# A0A131Y7K5 – putative secreted protein, partial in Ixodes ricinus

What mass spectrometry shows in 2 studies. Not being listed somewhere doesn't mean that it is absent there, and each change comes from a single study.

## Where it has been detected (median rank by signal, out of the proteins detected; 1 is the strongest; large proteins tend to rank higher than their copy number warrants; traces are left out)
midgut; rank 310 of 620 (2 studies, 86 to 530)

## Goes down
3 days of feeding vs unfed — midgut of adult female Ixodes ricinus ticks — quantified only in Unfed (n=3)
5 days of feeding vs unfed — midgut of adult female Ixodes ricinus ticks — quantified only in Unfed (n=3)